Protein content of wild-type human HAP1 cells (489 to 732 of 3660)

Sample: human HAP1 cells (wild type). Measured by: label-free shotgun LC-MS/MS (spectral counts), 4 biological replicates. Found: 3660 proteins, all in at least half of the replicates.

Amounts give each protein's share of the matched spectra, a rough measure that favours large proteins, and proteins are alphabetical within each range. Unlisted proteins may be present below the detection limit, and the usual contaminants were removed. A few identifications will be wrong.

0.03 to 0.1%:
- Aladin (AAAS)
- ATP-binding cassette sub-family E member 1 (ABCE1)
- Acetyl-CoA carboxylase 2 (ACACB/ACACA)
- Apoptotic chromatin condensation inducer in the nucleus (ACIN1)
- Fatty acid CoA ligase Acsl3 (ACSL3)
- Actin-related protein 3 (ACTR3/ACTR3C/ACTR3B)
- Alpha-adducin (ADD1)
- Alcohol dehydrogenase class-3 (ADH5)
- Alkyldihydroxyacetonephosphate synthase, peroxisomal (AGPS)
- Protein ELYS (AHCTF1)
- Adenosylhomocysteinase (AHCY)
- Aminoacyl tRNA synthase complex-interacting multifunctional protein 2 (AIMP2)
- Aldehyde dehydrogenase X, mitochondrial (ALDH1B1)
- Alkaline phosphatase, tissue-nonspecific isozyme (ALPL)
- Annexin A5 (ANXA5)
- Annexin A6 (ANXA6)
- AP-1 complex subunit beta-1 (AP1B1)
- Apoptosis inhibitor 5 (API5)
- Coatomer subunit delta (ARCN1)
- ATPase family AAA domain-containing protein 2 (ATAD2)
- ATP synthase peripheral stalk subunit b, mitochondrial (ATP5PB)
- ATP synthase peripheral stalk subunit OSCP, mitochondrial (ATP5PO)
- Ataxin-10 (ATXN10)
- Large proline-rich protein BAG6 (BAG6)
- Bromodomain-containing protein 3 (BRD3/BRDT)
- Basigin (BSG)
- Transcription factor BTF3 (BTF3)
- eIF5-mimic protein 2 (BZW1)
- Calcyclin-binding protein (CACYBP)
- Calumenin (CALU)
- Catalase (CAT)
- Cell cycle and apoptosis regulator protein 2 (CCAR2)
- CD99 antigen (CD99)
- Cell division cycle 5-like protein (CDC5L)
- Calcium homeostasis endoplasmic reticulum protein (CHERP)
- Chloride intracellular channel protein 2 (CLIC2/CLIC5/CLIC4)
- Mitochondrial disaggregase (CLPB)
- Cytosolic non-specific dipeptidase (CNDP2)
- Coronin-1C (CORO1C)
- Cleavage and polyadenylation specificity factor subunit 1 (CPSF1)
- Carnitine O-palmitoyltransferase 1, liver isoform (CPT1A/CPT1B)
- Cleavage stimulation factor subunit 1 (CSTF1)
- Cleavage stimulation factor subunit 2 (CSTF2)
- Cleavage stimulation factor subunit 3 (CSTF3)
- Dipeptidyl peptidase 1 (CTSC)
- Cytochrome b5 type B (CYB5B)
- NADH-cytochrome b5 reductase 3 (CYB5R3)
- Lanosterol 14-alpha demethylase (CYP51A1)
- Drebrin (DBN1)
- Probable ATP-dependent RNA helicase DDX10 (DDX10)
- Probable ATP-dependent RNA helicase DDX23 (DDX23)
- Probable ATP-dependent RNA helicase DDX47 (DDX47)
- Protein DEK (DEK)
- ATP-dependent RNA helicase DHX30 (DHX30)
- Protein diaphanous homolog 1 (DIAPH1)
- Dihydrolipoyllysine-residue acetyltransferase component of pyruvate dehydrogenase complex, mitochondrial (DLAT)
- DnaJ homolog subfamily A member 2 (DNAJA2)
- Delta(3,5)-Delta(2,4)-dienoyl-CoA isomerase, mitochondrial (ECH1)
- Enoyl-CoA hydratase, mitochondrial (ECHS1)
- Elongation factor 1-alpha 2 (EEF1A2)
- Elongation factor 1-beta (EEF1B2)
- Eukaryotic translation initiation factor 2A (EIF2A)
- ER membrane protein complex subunit 1 (EMC1)
- Band 4.1-like protein 2 (EPB41L2)
- Band 4.1-like protein 3 (EPB41L3)
- Enhancer of rudimentary homolog (ERH)
- Endoplasmic reticulum resident protein 29 (ERP29)
- Extended synaptotagmin-1 (ESYT1)
- Electron transfer flavoprotein subunit beta (ETFB)
- Phenylalanine--tRNA ligase alpha subunit (FARSA)
- Squalene synthase (FDFT1)
- Peptidyl-prolyl cis-trans isomerase FKBP8 (FKBP8)
- RNA-binding protein FUS (FUS)
- RNA-binding protein FXR1 (FXR1)
- Ras GTPase-activating protein-binding protein 1 (G3BP1)
- Ras GTPase-activating protein-binding protein 2 (G3BP2)
- Glutamine amidotransferase-like class 1 domain-containing protein 3, mitochondrial (GATD3)
- Elongation factor G, mitochondrial (GFM1)
- Aspartate aminotransferase, cytoplasmic (GOT1)
- Eukaryotic peptide chain release factor GTP-binding subunit ERF3A (GSPT1)
- Glutathione reductase, mitochondrial (GSR)
- General transcription factor 3C polypeptide 1 (GTF3C1)
- General transcription factor 3C polypeptide 4 (GTF3C4)
- Histone H1.2 (H1-2/H1-1)
- Hepatoma-derived growth factor (HDGF)
- Hexokinase-2 (HK2)
- High mobility group protein B2 (HMGB2)
- Heme oxygenase 2 (HMOX2)
- Heterogeneous nuclear ribonucleoprotein A0 (HNRNPA0)
- Heterogeneous nuclear ribonucleoprotein D-like (HNRNPDL)
- Isocitrate dehydrogenase [NADP] cytoplasmic (IDH1)
- Isocitrate dehydrogenase [NAD] subunit beta, mitochondrial (IDH3B)
- Insulin-like growth factor 2 mRNA-binding protein 3 (IGF2BP3)
- Junction plakoglobin (JUP)
- KH domain-containing, RNA-binding, signal transduction-associated protein 1 (KHDRBS1)
- Kinesin-like protein KIF20A (KIF20A)
- Importin subunit alpha-6 (KPNA5/KPNA6)
- Kinectin (KTN1)
- Laminin subunit gamma-1 (LAMC1)
- La-related protein 1B (LARP1B/LARP1)
- Delta(14)-sterol reductase LBR (LBR)
- Mitochondrial proton/calcium exchanger protein (LETM1)
- Leucine-rich repeat-containing protein 59 (LRRC59)
- Leukotriene A-4 hydrolase (LTA4H)
- Microtubule-associated protein RP/EB family member 1 (MAPRE1)
- S-adenosylmethionine synthase isoform type-2 (MAT2A/MAT1A)
- Malate dehydrogenase, cytoplasmic (MDH1)
- Small ribosomal subunit protein mS27 (MRPS27)
- Metastasis-associated protein MTA2 (MTA2)
- Mitochondrial carrier homolog 2 (MTCH2)
- Bifunctional methylenetetrahydrofolate dehydrogenase/cyclohydrolase, mitochondrial (MTHFD2)
- Asparagine--tRNA ligase, cytoplasmic (NARS1)
- Condensin complex subunit 3 (NCAPG)
- Condensin complex subunit 2 (NCAPH)
- NADH dehydrogenase [ubiquinone] iron-sulfur protein 3, mitochondrial (NDUFS3)
- Nucleolar complex protein 2 homolog (NOC2L)
- Nucleolar protein 11 (NOL11)
- Nucleolar and coiled-body phosphoprotein 1 (NOLC1)
- 28S rRNA (cytosine(4447)-C(5))-methyltransferase (NOP2)
- Puromycin-sensitive aminopeptidase (NPEPPS)
- Vesicle-fusing ATPase (NSF)
- Cleavage and polyadenylation specificity factor subunit 5 (NUDT21)
- Nuclear pore complex protein Nup153 (NUP153)
- Nucleoporin NUP188 (NUP188)
- Nuclear pore complex protein Nup214 (NUP214)
- UDP-N-acetylglucosamine--peptide N-acetylglucosaminyltransferase 110 kDa subunit (OGT)
- Succinyl-CoA:3-ketoacid coenzyme A transferase 1, mitochondrial (OXCT1)
- Serine/threonine-protein kinase PAK 2 (PAK2)
- Parkinson disease protein 7 (PARK7)
- Poly(rC)-binding protein 2 (PCBP2)
- Programmed cell death 6-interacting protein (PDCD6IP)
- Phosphatidylethanolamine-binding protein 1 (PEBP1)
- Profilin-1 (PFN1)
- Membrane-associated progesterone receptor component 1 (PGRMC1)
- Mitochondrial-processing peptidase subunit alpha (PMPCA)
- DNA polymerase delta catalytic subunit (POLD1)
- DNA-directed RNA polymerase I subunit RPA2 (POLR1B)
- DNA-directed RNA polymerase II subunit RPB2 (POLR2B)
- Ribonucleases P/MRP protein subunit POP1 (POP1)
- Protein phosphatase 1G (PPM1G)
- Peroxiredoxin-6 (PRDX6)
- Protein arginine N-methyltransferase 1 (PRMT1/PRMT8)
- Protein arginine N-methyltransferase 5 (PRMT5)
- Pre-mRNA-processing factor 40 homolog A (PRPF40A)
- Ribose-phosphate pyrophosphokinase 1 (PRPS1)
- Prosaposin (PSAP)
- Proteasome subunit alpha type-2 (PSMA2)
- Proteasome subunit alpha type-4 (PSMA4)
- Proteasome subunit alpha type-5 (PSMA5)
- Proteasome subunit alpha type-6 (PSMA6)
- Proteasome subunit alpha type-7 (PSMA7/PSMA8)
- Proteasome subunit beta type-2 (PSMB2)
- 26S proteasome regulatory subunit 6A (PSMC3)
- 26S proteasome regulatory subunit 8 (PSMC5)
- 26S proteasome regulatory subunit 10B (PSMC6)
- 26S proteasome non-ATPase regulatory subunit 11 (PSMD11)
- 26S proteasome non-ATPase regulatory subunit 12 (PSMD12)
- 26S proteasome non-ATPase regulatory subunit 13 (PSMD13)
- 26S proteasome non-ATPase regulatory subunit 14 (PSMD14)
- 26S proteasome non-ATPase regulatory subunit 3 (PSMD3)
- 26S proteasome non-ATPase regulatory subunit 7 (PSMD7)
- Proteasome activator complex subunit 3 (PSME3)
- Glycogen phosphorylase, brain form (PYGB)
- Ras-related protein Rab-2A (RAB2A)
- Ras-related protein Rab-7a (RAB7A)
- Double-strand-break repair protein rad21 homolog (RAD21/RAD21L1)
- RNA-binding protein 10 (RBM10)
- RNA-binding protein 3 (RBM3)
- RNA-binding protein 4 (RBM4)
- RNA-binding protein 8A (RBM8A)
- Reticulocalbin-1 (RCN1)
- Reticulocalbin-2 (RCN2)
- Large ribosomal subunit protein uL1 (RPL10A)
- Large ribosomal subunit protein uL5 (RPL11)
- Large ribosomal subunit protein eL15 (RPL15)
- Large ribosomal subunit protein eL32 (RPL32)
- Small ribosomal subunit protein eS10 (RPS10/RPS10P5)
- Small ribosomal subunit protein uS11 (RPS14)
- Small ribosomal subunit protein uS13 (RPS18)
- Small ribosomal subunit protein eS21 (RPS21)
- Small ribosomal subunit protein uS12 (RPS23)
- Small ribosomal subunit protein eS7 (RPS7)
- Small ribosomal subunit protein eS8 (RPS8)
- U3 small nucleolar RNA-interacting protein 2 (RRP9)
- SUMO-activating enzyme subunit 1 (SAE1)
- SAP domain-containing ribonucleoprotein (SARNP)
- Protein scribble homolog (SCRIB)
- 45 kDa calcium-binding protein (SDF4)
- Protein transport protein Sec61 subunit alpha isoform 1 (SEC61A1)
- Septin-7 (SEPTIN7/SEPTIN14)
- Septin-9 (SEPTIN9)
- Splicing factor 1 (SF1)
- Superkiller complex protein 8 (SKIC8)
- Electrogenic aspartate/glutamate antiporter SLC25A13, mitochondrial (SLC25A13)
- Solute carrier family 25 member 3 (SLC25A3)
- SAFB-like transcription modulator (SLTM)
- Structural maintenance of chromosomes protein 2 (SMC2)
- U1 small nuclear ribonucleoprotein A (SNRPA)
- U2 small nuclear ribonucleoprotein A' (SNRPA1)
- Small nuclear ribonucleoprotein Sm D1 (SNRPD1)
- Small nuclear ribonucleoprotein F (SNRPF)
- Serine palmitoyltransferase 2 (SPTLC2)
- Spermidine synthase (SRM)
- Stomatin-like protein 2, mitochondrial (STOML2)
- Protein SGT1 homolog (SUGT1)
- Transcription elongation factor SPT6 (SUPT6H)
- Transgelin-2 (TAGLN2/TAGLN3)
- Transaldolase (TALDO1)
- TAR DNA-binding protein 43 (TARDBP)
- Transducin beta-like protein 3 (TBL3)
- Transcription elongation regulator 1 (TCERG1/TCERG1L)
- Treacle protein (TCOF1)
- Testis-expressed protein 10 (TEX10)
- Thyroid hormone receptor-associated protein 3 (THRAP3)
- Mitochondrial import inner membrane translocase subunit TIM44 (TIMM44)
- Tight junction protein 1 (TJP1)
- Transportin-3 (TNPO3)
- Mitochondrial import receptor subunit TOM20 homolog (TOMM20)
- Mitochondrial import receptor subunit TOM22 homolog (TOMM22)
- Mitochondrial import receptor subunit TOM70 (TOMM70)
- Tripeptidyl-peptidase 2 (TPP2)
- Tubulin beta-4B chain (TUBB4B)
- Thioredoxin domain-containing protein 5 (TXNDC5)
- Thioredoxin reductase 1, cytoplasmic (TXNRD1)
- Ubiquitin-associated protein 2-like (UBAP2L)
- UTP--glucose-1-phosphate uridylyltransferase (UGP2)
- Regulator of nonsense transcripts 1 (UPF1)
- Unhealthy ribosome biogenesis protein 2 homolog (URB2)
- Ubiquitin carboxyl-terminal hydrolase 14 (USP14)
- Ubiquitin carboxyl-terminal hydrolase 39 (USP39)
- U3 small nucleolar RNA-associated protein 15 homolog (UTP15)
- U3 small nucleolar RNA-associated protein 18 homolog (UTP18)
- U3 small nucleolar RNA-associated protein 4 homolog (UTP4)
- Protein virilizer homolog (VIRMA)
- WD repeat and HMG-box DNA-binding protein 1 (WDHD1)
- Ribosome biogenesis protein WDR12 (WDR12)
- WD repeat-containing protein 36 (WDR36)
- Y-box-binding protein 3 (YBX3/YBX2)
- 14-3-3 protein gamma (YWHAG)
- Zinc finger CCCH domain-containing protein 14 (ZC3H14)
- Zinc finger RNA-binding protein (ZFR)
- CAAX prenyl protease 1 homolog (ZMPSTE24)
- Zinc finger MYM-type protein 3 (ZMYM3)
- DBIRD complex subunit ZNF326 (ZNF326)